**PLCB2 – 1-phosphatidylinositol 4,5-bisphosphate phosphodiesterase in Sus scrofa**

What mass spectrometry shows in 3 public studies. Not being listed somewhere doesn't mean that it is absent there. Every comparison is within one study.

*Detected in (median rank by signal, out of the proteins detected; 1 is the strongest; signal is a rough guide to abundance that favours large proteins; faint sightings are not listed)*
  lung [no. 3300 of 6100 (1 study)]
  cerebral cortex [no. 3200 of 4600 (1 study)]
  lung [no. 3200 of 4600 (1 study)]